Mouse liver metabolites 24 hours after a single 5% dose of carbon tetrachloride versus olive oil

Carbon tetrachloride (CCl4) is metabolised by hepatic cytochrome P450 2E1 into a radical that drives lipid peroxidation and acute centrilobular necrosis. Mice received olive oil three times a week, and a single intraperitoneal 5% CCl4 dose (10 mL/kg) replaced the twelfth injection. Controls received olive oil only, and livers were collected 24 hours after that injection for targeted positive-mode LC-MS/MS.

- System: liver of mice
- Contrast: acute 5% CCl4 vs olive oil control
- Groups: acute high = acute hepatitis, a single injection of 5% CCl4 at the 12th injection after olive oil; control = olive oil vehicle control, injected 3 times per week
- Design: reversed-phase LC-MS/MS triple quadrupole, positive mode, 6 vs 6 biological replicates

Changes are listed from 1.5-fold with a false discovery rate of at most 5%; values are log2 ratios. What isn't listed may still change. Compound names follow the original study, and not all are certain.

Of 86 compounds tested, 23 were higher and 20 lower in “acute high” than in “control”.

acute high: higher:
- Cytidine [+3.1, 6/6 agree]
- Glutamic acid [+2.6, 6/6 agree]
- Cytosine [+2.2, 6/6 agree]
- Histamine [+2.1, 6/6 agree]
- Aminoadipic acid [+2.0, 6/6 agree]
- Indole-3-acetic acid [+1.8, 6/6 agree]
- Methionine [+1.7, 6/6 agree]
- GABA [+1.6, 6/6 agree]
- Sphinganine [+1.5, 6/6 agree]
- Phosphoenolpyruvic acid [+1.3, 6/6 agree]
- Deoxycytidine [+1.2, 6/6 agree]
- 5-Methylcytidine [+1.2, 6/6 agree]
- Homoserine [+1.1, 6/6 agree]
- Serotonin [+1.1, 6/6 agree]
- Homocysteine [+1.0, 6/6 agree]
- Threonine [+0.9, 6/6 agree]
- Putrescine [+0.9, 6/6 agree]
- CMP [+0.8, 6/6 agree]
- Kynurenine [+0.8, 5/6 agree]
- Proline [+0.7, 6/6 agree]
- Valine [+0.7, 6/6 agree]
- Guanidoacetic acid [+0.7, 6/6 agree]
- Histidine [+0.6, 6/6 agree]

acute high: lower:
- UMP [-2.9, 6/6 agree]
- Ascorbic acid [-2.4, 6/6 agree]
- Dephospho-CoA [-2.2, 6/6 agree]
- 3-Guanidinopropionic acid [-2.2, 6/6 agree]
- CAR 6:0 [-2.0, 6/6 agree]
- Taurine [-1.6, 6/6 agree]
- Adenylosuccinic acid [-1.6, 6/6 agree]
- IMP [-1.5, 6/6 agree]
- Thiamine [-1.2, 6/6 agree]
- Adenine [-1.2, 6/6 agree]
- AMP [-1.1, 6/6 agree]
- Carnitine [-1.1, 6/6 agree]
- N-Acetylglutamine [-1.1, 6/6 agree]
- GMP [-1.0, 6/6 agree]
- Biotin [-0.9, 6/6 agree]
- Spermidine [-0.8, 6/6 agree]
- S-Adenosylhomocysteine [-0.7, 6/6 agree]
- Adenosine [-0.7, 6/6 agree]
- Arginine [-0.7, 6/6 agree]
- 5-Aminolevulinic acid [-0.6, 6/6 agree]

Purine nucleotides and UMP fall: UMP about 7.5-fold, with IMP, AMP, GMP and adenylosuccinic acid also lower. Ascorbic acid is about 5-fold lower, consistent with oxidative stress. Glutamic acid rises about 6-fold and cytidine almost 9-fold.